GRP (Glycine-rich RNA-binding protein) in Glycine max

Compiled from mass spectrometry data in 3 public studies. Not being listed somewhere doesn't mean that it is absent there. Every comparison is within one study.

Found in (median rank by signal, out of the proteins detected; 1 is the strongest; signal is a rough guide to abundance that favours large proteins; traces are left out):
• radicle: #22 of 3100 (1 study)
• root: #330 of 5500 (1 study)

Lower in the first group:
• low phosphate vs high phosphate [first trifoliate leaves of soybean (Williams 82) seedlings grown hydroponically]: 1.7× (n=3)
• flooding (2 days) vs non-flooded, in wild type [roots including hypocotyl of 4-day-old soybean seedlings, cultivar Enrei]: 1.9× (n=3)